**RGT1 (Glucose transport transcription regulator RGT1) in Saccharomyces cerevisiae**

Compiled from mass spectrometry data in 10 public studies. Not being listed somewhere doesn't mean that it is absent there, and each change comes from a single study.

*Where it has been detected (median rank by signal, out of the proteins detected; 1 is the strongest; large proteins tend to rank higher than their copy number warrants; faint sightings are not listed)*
• cultured cells	no. 2900 of 4100 (3 studies, 1200 to 3300)

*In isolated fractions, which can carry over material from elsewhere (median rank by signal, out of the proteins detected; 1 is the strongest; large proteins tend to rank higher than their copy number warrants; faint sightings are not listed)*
• cultured cells, soluble fraction	no. 700 of 2700 (1 study)

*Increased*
• Saccharomyces cerevisiae cells grown on synthetic minimal glucose medium for 24 h | PMR1 deletion vs wild type | 1.3-fold (n=3)
• Saccharomyces cerevisiae BY4741 cells | 2 h glycerol at 37°C vs glucose, wild type | 1.6-fold (n=4)

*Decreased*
• Saccharomyces cerevisiae cells | 2 h recovery vs YPE growth, wild type | 3.9-fold (n=3)

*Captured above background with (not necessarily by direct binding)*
• anti-GFP pull-downs from Saccharomyces cerevisiae cells expressing GFP or GFP-Sgt1 | GFP-Sgt1 pull-down vs GFP alone, at 30 °C | 2.3-fold (n=4)

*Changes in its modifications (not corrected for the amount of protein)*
• S109 phosphorylation (P32862): Saccharomyces cerevisiae wild-type cells grown in synthetic dextrose complete medium | nitrogen starvation vs exponential growth, wild type | 1.6-fold lower (n=6)
• S229 phosphorylation (P32862): Saccharomyces cerevisiae wild-type cells grown in synthetic dextrose complete medium | nitrogen starvation vs exponential growth, wild type | 1.6-fold lower (n=6)
• S283 phosphorylation (P32862): Saccharomyces cerevisiae wild-type cells grown in synthetic dextrose complete medium | nitrogen starvation vs exponential growth, wild type | 1.8-fold higher (n=6)
• S410 phosphorylation (P32862): Saccharomyces cerevisiae cells grown in SD medium | PKA inhibitor vs untreated, in exponential growth | 6.5-fold lower (n=3)
• S410 phosphorylation (P32862): Saccharomyces cerevisiae cells grown in SD medium | PKA inhibitor vs untreated, under heat shock | 5.2-fold lower (n=3)
• S492 and/or S495 phosphorylation (P32862): Saccharomyces cerevisiae BY4741 cells | starvation vs exponential growth | 4.5-fold lower (n=2)
• S599 phosphorylation (P32862): Saccharomyces cerevisiae wild-type cells grown in synthetic dextrose complete medium | nitrogen starvation vs exponential growth, wild type | 5.1-fold lower (n=6)
• T214 phosphorylation (P32862): Saccharomyces cerevisiae wild-type cells grown in synthetic dextrose complete medium | nitrogen starvation vs exponential growth, wild type | 2-fold higher (n=6)
• T271 phosphorylation (P32862): Saccharomyces cerevisiae wild-type cells grown in synthetic dextrose complete medium | nitrogen starvation vs exponential growth, wild type | 1.8-fold higher (n=6)
• T279 phosphorylation (P32862): Saccharomyces cerevisiae wild-type cells grown in synthetic dextrose complete medium | nitrogen starvation vs exponential growth, wild type | 1.6-fold higher (n=6)